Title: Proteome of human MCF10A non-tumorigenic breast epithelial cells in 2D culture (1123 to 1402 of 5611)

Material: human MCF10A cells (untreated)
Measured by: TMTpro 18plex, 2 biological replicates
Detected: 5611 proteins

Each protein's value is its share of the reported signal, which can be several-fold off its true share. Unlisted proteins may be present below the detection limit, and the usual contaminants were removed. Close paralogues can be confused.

{"Gene": "RPL35A", "Name": "Large ribosomal subunit protein eL33", "Amount (%)": 0.024}
{"Gene": "ERCC3", "Name": "General transcription and DNA repair factor IIH helicase/translocase subunit XPB", "Amount (%)": 0.024}
{"Gene": "RAB3GAP1", "Name": "Rab3 GTPase-activating protein catalytic subunit", "Amount (%)": 0.024}
{"Gene": "BAIAP2L1", "Name": "BAR/IMD domain-containing adapter protein 2-like 1", "Amount (%)": 0.024}
{"Gene": "SEC63", "Name": "Translocation protein SEC63 homolog", "Amount (%)": 0.024}
{"Gene": "SCYL2", "Name": "SCY1-like protein 2", "Amount (%)": 0.024}
{"Gene": "DNAJA1", "Name": "DnaJ homolog subfamily A member 1", "Amount (%)": 0.024}
{"Gene": "CHAMP1", "Name": "Chromosome alignment-maintaining phosphoprotein 1", "Amount (%)": 0.024}
{"Gene": "PARN", "Name": "Poly(A)-specific ribonuclease PARN", "Amount (%)": 0.023}
{"Gene": "GLOD4", "Name": "Glyoxalase domain-containing protein 4", "Amount (%)": 0.023}
{"Gene": "NAA25", "Name": "N-alpha-acetyltransferase 25, NatB auxiliary subunit", "Amount (%)": 0.023}
{"Gene": "UBE2I", "Name": "SUMO-conjugating enzyme UBC9", "Amount (%)": 0.023}
{"Gene": "INTS13", "Name": "Integrator complex subunit 13", "Amount (%)": 0.023}
{"Gene": "GOLGA4", "Name": "Golgin subfamily A member 4", "Amount (%)": 0.023}
{"Gene": "DCAF1", "Name": "DDB1- and CUL4-associated factor 1", "Amount (%)": 0.023}
{"Gene": "NUP214", "Name": "Nuclear pore complex protein Nup214", "Amount (%)": 0.023}
{"Gene": "DDX50", "Name": "ATP-dependent RNA helicase DDX50", "Amount (%)": 0.023}
{"Gene": "BLMH", "Name": "Bleomycin hydrolase", "Amount (%)": 0.023}
{"Gene": "PITPNB", "Name": "Phosphatidylinositol transfer protein beta isoform", "Amount (%)": 0.023}
{"Gene": "THADA", "Name": "tRNA (32-2'-O)-methyltransferase regulator THADA", "Amount (%)": 0.023}
{"Gene": "OGA", "Name": "Protein O-GlcNAcase", "Amount (%)": 0.023}
{"Gene": "LMNB2", "Name": "Lamin-B2", "Amount (%)": 0.023}
{"Gene": "VIRMA", "Name": "Protein virilizer homolog", "Amount (%)": 0.023}
{"Gene": "DIP2B", "Name": "Disco-interacting protein 2 homolog B", "Amount (%)": 0.023}
{"Gene": "RPAP3", "Name": "RNA polymerase II-associated protein 3", "Amount (%)": 0.023}
{"Gene": "LNPEP", "Name": "Leucyl-cystinyl aminopeptidase", "Amount (%)": 0.023}
{"Gene": "MYO9B", "Name": "Unconventional myosin-IXb", "Amount (%)": 0.023}
{"Gene": "HSD17B12", "Name": "Very-long-chain 3-oxoacyl-CoA reductase", "Amount (%)": 0.023}
{"Gene": "APEX1", "Name": "DNA repair nuclease/redox regulator APEX1", "Amount (%)": 0.023}
{"Gene": "NFKB1", "Name": "Nuclear factor NF-kappa-B p105 subunit", "Amount (%)": 0.023}
{"Gene": "TES", "Name": "Testin", "Amount (%)": 0.023}
{"Gene": "FKBP15", "Name": "FK506-binding protein 15", "Amount (%)": 0.023}
{"Gene": "MTPAP", "Name": "Poly(A) RNA polymerase, mitochondrial", "Amount (%)": 0.023}
{"Gene": "ERI3", "Name": "ERI1 exoribonuclease 3", "Amount (%)": 0.023}
{"Gene": "GLO1", "Name": "Lactoylglutathione lyase", "Amount (%)": 0.023}
{"Gene": "MRPL15", "Name": "Large ribosomal subunit protein uL15m", "Amount (%)": 0.023}
{"Gene": "UFL1", "Name": "E3 UFM1-protein ligase 1", "Amount (%)": 0.023}
{"Gene": "DDT", "Name": "D-dopachrome decarboxylase", "Amount (%)": 0.023}
{"Gene": "HNRNPA0", "Name": "Heterogeneous nuclear ribonucleoprotein A0", "Amount (%)": 0.023}
{"Gene": "ATAD1", "Name": "Outer mitochondrial transmembrane helix translocase", "Amount (%)": 0.023}
{"Gene": "TXNL1", "Name": "Thioredoxin-like protein 1", "Amount (%)": 0.023}
{"Gene": "RPL26", "Name": "Large ribosomal subunit protein uL24", "Amount (%)": 0.023}
{"Gene": "FANCI", "Name": "Fanconi anemia group I protein", "Amount (%)": 0.023}
{"Gene": "ILVBL", "Name": "2-hydroxyacyl-CoA lyase 2", "Amount (%)": 0.023}
{"Gene": "GAK", "Name": "Cyclin-G-associated kinase", "Amount (%)": 0.023}
{"Gene": "FYTTD1", "Name": "UAP56-interacting factor", "Amount (%)": 0.023}
{"Gene": "RPL36", "Name": "Large ribosomal subunit protein eL36", "Amount (%)": 0.023}
{"Gene": "URB1", "Name": "Nucleolar pre-ribosomal-associated protein 1", "Amount (%)": 0.023}
{"Gene": "SARNP", "Name": "SAP domain-containing ribonucleoprotein", "Amount (%)": 0.023}
{"Gene": "STAM", "Name": "Signal transducing adapter molecule 1", "Amount (%)": 0.023}
{"Gene": "PRKAR1A", "Name": "cAMP-dependent protein kinase type I-alpha regulatory subunit", "Amount (%)": 0.023}
{"Gene": "TXNDC12", "Name": "Thioredoxin domain-containing protein 12", "Amount (%)": 0.023}
{"Gene": "MRPS22", "Name": "Small ribosomal subunit protein mS22", "Amount (%)": 0.023}
{"Gene": "MRTO4", "Name": "mRNA turnover protein 4 homolog", "Amount (%)": 0.023}
{"Gene": "PNN", "Name": "Pinin", "Amount (%)": 0.023}
{"Gene": "KIF4A", "Name": "Chromosome-associated kinesin KIF4A", "Amount (%)": 0.023}
{"Gene": "DDX41", "Name": "Probable ATP-dependent RNA helicase DDX41", "Amount (%)": 0.023}
{"Gene": "GCLC", "Name": "Glutamate--cysteine ligase catalytic subunit", "Amount (%)": 0.023}
{"Gene": "GRPEL1", "Name": "GrpE protein homolog 1, mitochondrial", "Amount (%)": 0.023}
{"Gene": "MT-CO2", "Name": "Cytochrome c oxidase subunit 2", "Amount (%)": 0.023}
{"Gene": "EXOC7", "Name": "Exocyst complex component 7", "Amount (%)": 0.023}
{"Gene": "UTP4", "Name": "U3 small nucleolar RNA-associated protein 4 homolog", "Amount (%)": 0.023}
{"Gene": "RCL1", "Name": "RNA 3'-terminal phosphate cyclase-like protein", "Amount (%)": 0.023}
{"Gene": "XPNPEP1", "Name": "Xaa-Pro aminopeptidase 1", "Amount (%)": 0.023}
{"Gene": "COPG2", "Name": "Coatomer subunit gamma-2", "Amount (%)": 0.023}
{"Gene": "EPS15L1", "Name": "Epidermal growth factor receptor substrate 15-like 1", "Amount (%)": 0.023}
{"Gene": "MVD", "Name": "Diphosphomevalonate decarboxylase", "Amount (%)": 0.022}
{"Gene": "TUBB6", "Name": "Tubulin beta-6 chain", "Amount (%)": 0.022}
{"Gene": "PDXDC1", "Name": "Pyridoxal-dependent decarboxylase domain-containing protein 1", "Amount (%)": 0.022}
{"Gene": "FEN1", "Name": "Flap endonuclease 1", "Amount (%)": 0.022}
{"Gene": "GGH", "Name": "Gamma-glutamyl hydrolase", "Amount (%)": 0.022}
{"Gene": "UPF2", "Name": "Regulator of nonsense transcripts 2", "Amount (%)": 0.022}
{"Gene": "PTPA", "Name": "Serine/threonine-protein phosphatase 2A activator", "Amount (%)": 0.022}
{"Gene": "EPS15", "Name": "Epidermal growth factor receptor substrate 15", "Amount (%)": 0.022}
{"Gene": "STRBP", "Name": "Spermatid perinuclear RNA-binding protein", "Amount (%)": 0.022}
{"Gene": "PLOD3", "Name": "Multifunctional procollagen lysine hydroxylase and glycosyltransferase LH3", "Amount (%)": 0.022}
{"Gene": "USP5", "Name": "Ubiquitin carboxyl-terminal hydrolase 5", "Amount (%)": 0.022}
{"Gene": "ARFGAP3", "Name": "ADP-ribosylation factor GTPase-activating protein 3", "Amount (%)": 0.022}
{"Gene": "RPL37", "Name": "Large ribosomal subunit protein eL37", "Amount (%)": 0.022}
{"Gene": "GSS", "Name": "Glutathione synthetase", "Amount (%)": 0.022}
{"Gene": "SEC23B", "Name": "Protein transport protein Sec23B", "Amount (%)": 0.022}
{"Gene": "RPP38", "Name": "Ribonuclease P protein subunit p38", "Amount (%)": 0.022}
{"Gene": "ARPC5", "Name": "Actin-related protein 2/3 complex subunit 5", "Amount (%)": 0.022}
{"Gene": "NUFIP2", "Name": "FMR1-interacting protein NUFIP2", "Amount (%)": 0.022}
{"Gene": "BLTP2", "Name": "Bridge-like lipid transfer protein family member 2", "Amount (%)": 0.022}
{"Gene": "EIF3I", "Name": "Eukaryotic translation initiation factor 3 subunit I", "Amount (%)": 0.022}
{"Gene": "CAPRIN1", "Name": "Caprin-1", "Amount (%)": 0.022}
{"Gene": "SLC25A1", "Name": "Tricarboxylate transport protein, mitochondrial", "Amount (%)": 0.022}
{"Gene": "CYFIP1", "Name": "Cytoplasmic FMR1-interacting protein 1", "Amount (%)": 0.022}
{"Gene": "SMS", "Name": "Spermine synthase", "Amount (%)": 0.022}
{"Gene": "CARMIL1", "Name": "F-actin-uncapping protein LRRC16A", "Amount (%)": 0.022}
{"Gene": "CYB5R1", "Name": "NADH-cytochrome b5 reductase 1", "Amount (%)": 0.022}
{"Gene": "EEF1E1", "Name": "Eukaryotic translation elongation factor 1 epsilon-1", "Amount (%)": 0.022}
{"Gene": "WNK1", "Name": "Serine/threonine-protein kinase WNK1", "Amount (%)": 0.022}
{"Gene": "GLRX3", "Name": "Glutaredoxin-3", "Amount (%)": 0.022}
{"Gene": "PIR", "Name": "Pirin", "Amount (%)": 0.022}
{"Gene": "GPS1", "Name": "COP9 signalosome complex subunit 1", "Amount (%)": 0.022}
{"Gene": "CUL5", "Name": "Cullin-5", "Amount (%)": 0.022}
{"Gene": "CSNK1A1", "Name": "Casein kinase I isoform alpha", "Amount (%)": 0.022}
{"Gene": "RBM39", "Name": "RNA-binding protein 39", "Amount (%)": 0.022}
{"Gene": "UBE2N", "Name": "Ubiquitin-conjugating enzyme E2 N", "Amount (%)": 0.022}
{"Gene": "SRGAP2", "Name": "SLIT-ROBO Rho GTPase-activating protein 2", "Amount (%)": 0.022}
{"Gene": "MRPL1", "Name": "Large ribosomal subunit protein uL1m", "Amount (%)": 0.022}
{"Gene": "AIMP2", "Name": "Aminoacyl tRNA synthase complex-interacting multifunctional protein 2", "Amount (%)": 0.022}
{"Gene": "H2BC20P", "Name": "Putative histone H2B type 2-C", "Amount (%)": 0.022}
{"Gene": "SDHA", "Name": "Succinate dehydrogenase [ubiquinone] flavoprotein subunit, mitochondrial", "Amount (%)": 0.022}
{"Gene": "DAP3", "Name": "Small ribosomal subunit protein mS29", "Amount (%)": 0.022}
{"Gene": "CPSF6", "Name": "Cleavage and polyadenylation specificity factor subunit 6", "Amount (%)": 0.022}
{"Gene": "NDUFS2", "Name": "NADH dehydrogenase [ubiquinone] iron-sulfur protein 2, mitochondrial", "Amount (%)": 0.022}
{"Gene": "DFFA", "Name": "DNA fragmentation factor subunit alpha", "Amount (%)": 0.022}
{"Gene": "SNRPG", "Name": "Small nuclear ribonucleoprotein G", "Amount (%)": 0.022}
{"Gene": "CYRIB", "Name": "CYFIP-related Rac1 interactor B", "Amount (%)": 0.022}
{"Gene": "ERP44", "Name": "Endoplasmic reticulum resident protein 44", "Amount (%)": 0.022}
{"Gene": "CEP170", "Name": "Centrosomal protein of 170 kDa", "Amount (%)": 0.022}
{"Gene": "PRPF40A", "Name": "Pre-mRNA-processing factor 40 homolog A", "Amount (%)": 0.022}
{"Gene": "ATP5MG", "Name": "ATP synthase F(0) complex subunit g, mitochondrial", "Amount (%)": 0.022}
{"Gene": "TRIP12", "Name": "E3 ubiquitin-protein ligase TRIP12", "Amount (%)": 0.022}
{"Gene": "LAS1L", "Name": "Ribosomal biogenesis protein LAS1L", "Amount (%)": 0.022}
{"Gene": "ITCH", "Name": "E3 ubiquitin-protein ligase Itchy homolog", "Amount (%)": 0.022}
{"Gene": "KDM3B", "Name": "Lysine-specific demethylase 3B", "Amount (%)": 0.022}
{"Gene": "TBC1D9B", "Name": "TBC1 domain family member 9B", "Amount (%)": 0.022}
{"Gene": "FECH", "Name": "Ferrochelatase, mitochondrial", "Amount (%)": 0.022}
{"Gene": "TSNAX", "Name": "Translin-associated protein X", "Amount (%)": 0.022}
{"Gene": "PRPF4", "Name": "U4/U6 small nuclear ribonucleoprotein Prp4", "Amount (%)": 0.022}
{"Gene": "AK2", "Name": "Adenylate kinase 2, mitochondrial", "Amount (%)": 0.022}
{"Gene": "ADSL", "Name": "Adenylosuccinate lyase", "Amount (%)": 0.022}
{"Gene": "PXN", "Name": "Paxillin", "Amount (%)": 0.022}
{"Gene": "USP10", "Name": "Ubiquitin carboxyl-terminal hydrolase 10", "Amount (%)": 0.022}
{"Gene": "ACOT9", "Name": "Acyl-coenzyme A thioesterase 9, mitochondrial", "Amount (%)": 0.022}
{"Gene": "PIK3C2A", "Name": "Phosphatidylinositol 4-phosphate 3-kinase C2 domain-containing subunit alpha", "Amount (%)": 0.022}
{"Gene": "PRKAR2A", "Name": "cAMP-dependent protein kinase type II-alpha regulatory subunit", "Amount (%)": 0.022}
{"Gene": "FTSJ3", "Name": "pre-rRNA 2'-O-ribose RNA methyltransferase FTSJ3", "Amount (%)": 0.022}
{"Gene": "GNL3L", "Name": "Guanine nucleotide-binding protein-like 3-like protein", "Amount (%)": 0.022}
{"Gene": "DPP9", "Name": "Dipeptidyl peptidase 9", "Amount (%)": 0.022}
{"Gene": "RFC4", "Name": "Replication factor C subunit 4", "Amount (%)": 0.022}
{"Gene": "TRNT1", "Name": "CCA tRNA nucleotidyltransferase 1, mitochondrial", "Amount (%)": 0.022}
{"Gene": "TAOK3", "Name": "Serine/threonine-protein kinase TAO3", "Amount (%)": 0.022}
{"Gene": "ATP6V1A", "Name": "V-type proton ATPase catalytic subunit A", "Amount (%)": 0.022}
{"Gene": "AGPS", "Name": "Alkyldihydroxyacetonephosphate synthase, peroxisomal", "Amount (%)": 0.022}
{"Gene": "CSRP1", "Name": "Cysteine and glycine-rich protein 1", "Amount (%)": 0.022}
{"Gene": "DOCK7", "Name": "Dedicator of cytokinesis protein 7", "Amount (%)": 0.022}
{"Gene": "TMEM33", "Name": "Transmembrane protein 33", "Amount (%)": 0.022}
{"Gene": "PSMB2", "Name": "Proteasome subunit beta type-2", "Amount (%)": 0.022}
{"Gene": "PRPF3", "Name": "U4/U6 small nuclear ribonucleoprotein Prp3", "Amount (%)": 0.022}
{"Gene": "PSMB5", "Name": "Proteasome subunit beta type-5", "Amount (%)": 0.022}
{"Gene": "DCUN1D1", "Name": "DCN1-like protein 1", "Amount (%)": 0.022}
{"Gene": "MYL6", "Name": "Myosin light polypeptide 6", "Amount (%)": 0.022}
{"Gene": "NUDCD1", "Name": "NudC domain-containing protein 1", "Amount (%)": 0.022}
{"Gene": "GRSF1", "Name": "G-rich sequence factor 1", "Amount (%)": 0.022}
{"Gene": "ITGAV", "Name": "Integrin alpha-V", "Amount (%)": 0.022}
{"Gene": "COMT", "Name": "Catechol O-methyltransferase", "Amount (%)": 0.022}
{"Gene": "LSS", "Name": "Lanosterol synthase", "Amount (%)": 0.021}
{"Gene": "PAK1IP1", "Name": "p21-activated protein kinase-interacting protein 1", "Amount (%)": 0.021}
{"Gene": "LMAN2", "Name": "Vesicular integral-membrane protein VIP36", "Amount (%)": 0.021}
{"Gene": "RBM27", "Name": "RNA-binding protein 27", "Amount (%)": 0.021}
{"Gene": "UTP6", "Name": "U3 small nucleolar RNA-associated protein 6 homolog", "Amount (%)": 0.021}
{"Gene": "NUP188", "Name": "Nucleoporin NUP188", "Amount (%)": 0.021}
{"Gene": "LRRC47", "Name": "Leucine-rich repeat-containing protein 47", "Amount (%)": 0.021}
{"Gene": "FAF1", "Name": "FAS-associated factor 1", "Amount (%)": 0.021}
{"Gene": "ARFGEF1", "Name": "Brefeldin A-inhibited guanine nucleotide-exchange protein 1", "Amount (%)": 0.021}
{"Gene": "EIF4B", "Name": "Eukaryotic translation initiation factor 4B", "Amount (%)": 0.021}
{"Gene": "GFM2", "Name": "Ribosome-releasing factor 2, mitochondrial", "Amount (%)": 0.021}
{"Gene": "EED", "Name": "Polycomb protein EED", "Amount (%)": 0.021}
{"Gene": "UPP1", "Name": "Uridine phosphorylase 1", "Amount (%)": 0.021}
{"Gene": "CNN2", "Name": "Calponin-2", "Amount (%)": 0.021}
{"Gene": "DDX42", "Name": "ATP-dependent RNA helicase DDX42", "Amount (%)": 0.021}
{"Gene": "FBL", "Name": "rRNA 2'-O-methyltransferase fibrillarin", "Amount (%)": 0.021}
{"Gene": "SEPTIN7", "Name": "Septin-7", "Amount (%)": 0.021}
{"Gene": "AKR1A1", "Name": "Aldo-keto reductase family 1 member A1", "Amount (%)": 0.021}
{"Gene": "VPS53", "Name": "Vacuolar protein sorting-associated protein 53 homolog", "Amount (%)": 0.021}
{"Gene": "NAE1", "Name": "NEDD8-activating enzyme E1 regulatory subunit", "Amount (%)": 0.021}
{"Gene": "NHLRC2", "Name": "NHL repeat-containing protein 2", "Amount (%)": 0.021}
{"Gene": "TRIP13", "Name": "Pachytene checkpoint protein 2 homolog", "Amount (%)": 0.021}
{"Gene": "HNRNPH1", "Name": "Heterogeneous nuclear ribonucleoprotein H", "Amount (%)": 0.021}
{"Gene": "IVD", "Name": "Isovaleryl-CoA dehydrogenase, mitochondrial", "Amount (%)": 0.021}
{"Gene": "SLC25A6", "Name": "ADP/ATP translocase 3", "Amount (%)": 0.021}
{"Gene": "TANC1", "Name": "Protein TANC1", "Amount (%)": 0.021}
{"Gene": "CPSF1", "Name": "Cleavage and polyadenylation specificity factor subunit 1", "Amount (%)": 0.021}
{"Gene": "KYNU", "Name": "Kynureninase", "Amount (%)": 0.021}
{"Gene": "RFC2", "Name": "Replication factor C subunit 2", "Amount (%)": 0.021}
{"Gene": "VBP1", "Name": "Prefoldin subunit 3", "Amount (%)": 0.021}
{"Gene": "VPS29", "Name": "Vacuolar protein sorting-associated protein 29", "Amount (%)": 0.021}
{"Gene": "BAG6", "Name": "Large proline-rich protein BAG6", "Amount (%)": 0.021}
{"Gene": "CHORDC1", "Name": "Cysteine and histidine-rich domain-containing protein 1", "Amount (%)": 0.021}
{"Gene": "AASDHPPT", "Name": "L-aminoadipate-semialdehyde dehydrogenase-phosphopantetheinyl transferase", "Amount (%)": 0.021}
{"Gene": "PCMT1", "Name": "Protein-L-isoaspartate(D-aspartate) O-methyltransferase", "Amount (%)": 0.021}
{"Gene": "NDRG3", "Name": "Protein NDRG3", "Amount (%)": 0.021}
{"Gene": "VAPA", "Name": "Vesicle-associated membrane protein-associated protein A", "Amount (%)": 0.021}
{"Gene": "ACTR1A", "Name": "Alpha-centractin", "Amount (%)": 0.021}
{"Gene": "DICER1", "Name": "Endoribonuclease Dicer", "Amount (%)": 0.021}
{"Gene": "MOGS", "Name": "Mannosyl-oligosaccharide glucosidase", "Amount (%)": 0.021}
{"Gene": "CD109", "Name": "CD109 antigen", "Amount (%)": 0.021}
{"Gene": "RASA1", "Name": "Ras GTPase-activating protein 1", "Amount (%)": 0.021}
{"Gene": "CENPF", "Name": "Centromere protein F", "Amount (%)": 0.021}
{"Gene": "SERPINB1", "Name": "Leukocyte elastase inhibitor", "Amount (%)": 0.021}
{"Gene": "ZMPSTE24", "Name": "CAAX prenyl protease 1 homolog", "Amount (%)": 0.021}
{"Gene": "BRD4", "Name": "Bromodomain-containing protein 4", "Amount (%)": 0.021}
{"Gene": "MAVS", "Name": "Mitochondrial antiviral-signaling protein", "Amount (%)": 0.021}
{"Gene": "BAZ1A", "Name": "Bromodomain adjacent to zinc finger domain protein 1A", "Amount (%)": 0.021}
{"Gene": "TELO2", "Name": "Telomere length regulation protein TEL2 homolog", "Amount (%)": 0.021}
{"Gene": "RAD23B", "Name": "UV excision repair protein RAD23 homolog B", "Amount (%)": 0.021}
{"Gene": "EPHX1", "Name": "Epoxide hydrolase 1", "Amount (%)": 0.021}
{"Gene": "PRPF19", "Name": "Pre-mRNA-processing factor 19", "Amount (%)": 0.021}
{"Gene": "PML", "Name": "Protein PML", "Amount (%)": 0.021}
{"Gene": "GSR", "Name": "Glutathione reductase, mitochondrial", "Amount (%)": 0.021}
{"Gene": "ADNP", "Name": "Activity-dependent neuroprotector homeobox protein", "Amount (%)": 0.021}
{"Gene": "PANK4", "Name": "4'-phosphopantetheine phosphatase", "Amount (%)": 0.021}
{"Gene": "CLIP1", "Name": "CAP-Gly domain-containing linker protein 1", "Amount (%)": 0.021}
{"Gene": "PLA2G4A", "Name": "Cytosolic phospholipase A2", "Amount (%)": 0.021}
{"Gene": "UBE3A", "Name": "Ubiquitin-protein ligase E3A", "Amount (%)": 0.021}
{"Gene": "PPP1R12A", "Name": "Protein phosphatase 1 regulatory subunit 12A", "Amount (%)": 0.021}
{"Gene": "RPL31", "Name": "Large ribosomal subunit protein eL31", "Amount (%)": 0.021}
{"Gene": "SKIC8", "Name": "Superkiller complex protein 8", "Amount (%)": 0.021}
{"Gene": "SNRPA1", "Name": "U2 small nuclear ribonucleoprotein A'", "Amount (%)": 0.021}
{"Gene": "MRPL9", "Name": "Large ribosomal subunit protein bL9m", "Amount (%)": 0.021}
{"Gene": "DNAAF5", "Name": "Dynein axonemal assembly factor 5", "Amount (%)": 0.02}
{"Gene": "RRP9", "Name": "U3 small nucleolar RNA-interacting protein 2", "Amount (%)": 0.02}
{"Gene": "SAE1", "Name": "SUMO-activating enzyme subunit 1", "Amount (%)": 0.02}
{"Gene": "ANK3", "Name": "Ankyrin-3", "Amount (%)": 0.02}
{"Gene": "MRPS5", "Name": "Small ribosomal subunit protein uS5m", "Amount (%)": 0.02}
{"Gene": "NUDT21", "Name": "Cleavage and polyadenylation specificity factor subunit 5", "Amount (%)": 0.02}
{"Gene": "NUP153", "Name": "Nuclear pore complex protein Nup153", "Amount (%)": 0.02}
{"Gene": "AAAS", "Name": "Aladin", "Amount (%)": 0.02}
{"Gene": "THUMPD3", "Name": "tRNA (guanine(6)-N(2))-methyltransferase THUMP3", "Amount (%)": 0.02}
{"Gene": "MSTO1", "Name": "Protein misato homolog 1", "Amount (%)": 0.02}
{"Gene": "SMARCC1", "Name": "SWI/SNF complex subunit SMARCC1", "Amount (%)": 0.02}
{"Gene": "PTK7", "Name": "Inactive tyrosine-protein kinase 7", "Amount (%)": 0.02}
{"Gene": "GNPDA1", "Name": "Glucosamine-6-phosphate deaminase 1", "Amount (%)": 0.02}
{"Gene": "PLS1", "Name": "Plastin-1", "Amount (%)": 0.02}
{"Gene": "GLYR1", "Name": "Cytokine-like nuclear factor N-PAC", "Amount (%)": 0.02}
{"Gene": "TUBGCP3", "Name": "Gamma-tubulin complex component 3", "Amount (%)": 0.02}
{"Gene": "SDAD1", "Name": "Protein SDA1 homolog", "Amount (%)": 0.02}
{"Gene": "RABGAP1", "Name": "Rab GTPase-activating protein 1", "Amount (%)": 0.02}
{"Gene": "DNPEP", "Name": "Aspartyl aminopeptidase", "Amount (%)": 0.02}
{"Gene": "SPAG9", "Name": "C-Jun-amino-terminal kinase-interacting protein 4", "Amount (%)": 0.02}
{"Gene": "PPP5C", "Name": "Serine/threonine-protein phosphatase 5", "Amount (%)": 0.02}
{"Gene": "PARP14", "Name": "Protein mono-ADP-ribosyltransferase PARP14", "Amount (%)": 0.02}
{"Gene": "MORC2", "Name": "ATPase MORC2", "Amount (%)": 0.02}
{"Gene": "LEMD3", "Name": "Inner nuclear membrane protein Man1", "Amount (%)": 0.02}
{"Gene": "TTLL12", "Name": "Tubulin--tyrosine ligase-like protein 12", "Amount (%)": 0.02}
{"Gene": "DNAJC11", "Name": "DnaJ homolog subfamily C member 11", "Amount (%)": 0.02}
{"Gene": "H1-10", "Name": "Histone H1.10", "Amount (%)": 0.02}
{"Gene": "PMVK", "Name": "Phosphomevalonate kinase", "Amount (%)": 0.02}
{"Gene": "MICALL1", "Name": "MICAL-like protein 1", "Amount (%)": 0.02}
{"Gene": "FIP1L1", "Name": "Pre-mRNA 3'-end-processing factor FIP1", "Amount (%)": 0.02}
{"Gene": "THOC1", "Name": "THO complex subunit 1", "Amount (%)": 0.02}
{"Gene": "ORC3", "Name": "Origin recognition complex subunit 3", "Amount (%)": 0.02}
{"Gene": "KRR1", "Name": "KRR1 small subunit processome component homolog", "Amount (%)": 0.02}
{"Gene": "RAB5C", "Name": "Ras-related protein Rab-5C", "Amount (%)": 0.02}
{"Gene": "NUP50", "Name": "Nuclear pore complex protein Nup50", "Amount (%)": 0.02}
{"Gene": "OSBPL8", "Name": "Oxysterol-binding protein-related protein 8", "Amount (%)": 0.02}
{"Gene": "CRYZ", "Name": "Quinone oxidoreductase", "Amount (%)": 0.02}
{"Gene": "SRI", "Name": "Sorcin", "Amount (%)": 0.02}
{"Gene": "TRAPPC11", "Name": "Trafficking protein particle complex subunit 11", "Amount (%)": 0.02}
{"Gene": "DCTPP1", "Name": "dCTP pyrophosphatase 1", "Amount (%)": 0.02}
{"Gene": "DDX39B", "Name": "Spliceosome RNA helicase DDX39B", "Amount (%)": 0.02}
{"Gene": "PTPN23", "Name": "Tyrosine-protein phosphatase non-receptor type 23", "Amount (%)": 0.02}
{"Gene": "CYCS", "Name": "Cytochrome c", "Amount (%)": 0.02}
{"Gene": "NUP210", "Name": "Nuclear pore membrane glycoprotein 210", "Amount (%)": 0.02}
{"Gene": "SMARCC2", "Name": "SWI/SNF complex subunit SMARCC2", "Amount (%)": 0.02}
{"Gene": "RETSAT", "Name": "All-trans-retinol 13,14-reductase", "Amount (%)": 0.02}
{"Gene": "POR", "Name": "NADPH--cytochrome P450 reductase", "Amount (%)": 0.02}
{"Gene": "TRAPPC9", "Name": "Trafficking protein particle complex subunit 9", "Amount (%)": 0.02}
{"Gene": "RPL35", "Name": "Large ribosomal subunit protein uL29", "Amount (%)": 0.02}
{"Gene": "TRMT6", "Name": "tRNA (adenine(58)-N(1))-methyltransferase non-catalytic subunit TRM6", "Amount (%)": 0.02}
{"Gene": "DLST", "Name": "Dihydrolipoyllysine-residue succinyltransferase component of 2-oxoglutarate dehydrogenase complex, mitochondrial", "Amount (%)": 0.02}
{"Gene": "TRMT1L", "Name": "tRNA (guanine(27)-N(2))-dimethyltransferase", "Amount (%)": 0.02}
{"Gene": "COPS6", "Name": "COP9 signalosome complex subunit 6", "Amount (%)": 0.02}
{"Gene": "WARS1", "Name": "Tryptophan--tRNA ligase, cytoplasmic", "Amount (%)": 0.02}
{"Gene": "NUP54", "Name": "Nucleoporin p54", "Amount (%)": 0.02}
{"Gene": "LRRC40", "Name": "Leucine-rich repeat-containing protein 40", "Amount (%)": 0.02}
{"Gene": "ATP6V1E1", "Name": "V-type proton ATPase subunit E 1", "Amount (%)": 0.02}
{"Gene": "EXOC2", "Name": "Exocyst complex component 2", "Amount (%)": 0.02}
{"Gene": "DDX39A", "Name": "ATP-dependent RNA helicase DDX39A", "Amount (%)": 0.02}
{"Gene": "UBE2M", "Name": "NEDD8-conjugating enzyme Ubc12", "Amount (%)": 0.02}
{"Gene": "ARF4", "Name": "ADP-ribosylation factor 4", "Amount (%)": 0.02}
{"Gene": "FAHD2A", "Name": "Oxaloacetate tautomerase FAHD2A, mitochondrial", "Amount (%)": 0.02}
{"Gene": "NIPBL", "Name": "Nipped-B-like protein", "Amount (%)": 0.02}
{"Gene": "ZNF622", "Name": "Cytoplasmic 60S subunit biogenesis factor ZNF622", "Amount (%)": 0.02}
{"Gene": "VPS4B", "Name": "Vacuolar protein sorting-associated protein 4B", "Amount (%)": 0.02}